**Polar metabolites in mouse lung 4 h after sham abdominal surgery (positive-ion LC-MS)**

Lungs were taken from adult male C57BL/6 mice 4 hours after a sham laparotomy under avertin anaesthesia, the surgical control for a bilateral renal ischemia model of acute kidney injury. Frozen whole lung was extracted in cold methanol, acetonitrile and water and analysed by reversed-phase liquid chromatography–mass spectrometry in positive-ion mode.

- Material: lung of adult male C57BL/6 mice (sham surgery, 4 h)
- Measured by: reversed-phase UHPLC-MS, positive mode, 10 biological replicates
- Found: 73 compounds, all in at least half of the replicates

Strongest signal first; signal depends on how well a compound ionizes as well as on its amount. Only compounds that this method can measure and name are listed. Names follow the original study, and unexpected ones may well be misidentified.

1. Creatine
2. Carnitine
3. Valine
4. Taurine
5. Glutathione
6. Nicotinamide
7. Glutamic acid
8. Hypoxanthine
9. 5-Oxoproline
10. Alanine
11. Glutamine
12. Proline
13. Glycine
14. Leucine or Isoleucine
15. Adenosine
16. Spermidine
17. Aspartic acid
18. Threonine
19. Methionine
20. 5-Hydroxyisouric acid
21. Tyrosine
22. CAR 3:0
23. Creatinine
24. Adenine
25. Glutathione disulfide
26. CAR 4:0
27. Phenylalanine
28. Lysine
29. Arginine
30. Histidine
31. trans-4-Hydroxyproline
32. Cysteine
33. N,N-Dimethylglycine
34. Inosine
35. 3-Oxalomalic acid
36. Serine
37. Xanthine
38. Hypotaurine
39. Uracil
40. Asparagine
41. Citrulline
42. Cytidine
43. 5,6-Dihydrothymine
44. 2-Deoxyglucoside
45. 4-Aminobenzoic acid
46. gamma-Glutamylglutamine
47. Guanidoacetic acid
48. Cysteinylglycine
49. S-Adenosylmethionine
50. O-Phosphoserine
51. Tryptophan
52. S-Adenosylhomocysteine
53. Putrescine
54. Phosphocreatine
55. 4-Pyridoxic acid
56. Guanosine
57. Guanine
58. Pyridoxamine
59. Spermine
60. 6-Hydroxykynurenic acid
61. Epinephrine
62. Homoaconitic acid
63. Purine
64. gamma-Glutamylalanine
65. N6-Methyllysine
66. N-Carbamylglutamic acid
67. CAR 8:0
68. Homocarnosine
69. Indole-3-acetaldehyde
70. 2,3-Bisphosphoglyceric acid
71. Allantoic acid
72. N-Amidinoaspartic acid
73. Acetyl phosphate

Creatine, carnitine, taurine, glutathione and free amino acids make up much of the signal, as expected for a polar tissue extract. Some annotations, such as triacanthine (the largest share) and plant-derived coumaric acid, are uncertain matches by accurate mass. The lungs were not perfused, so blood contributes to the profile.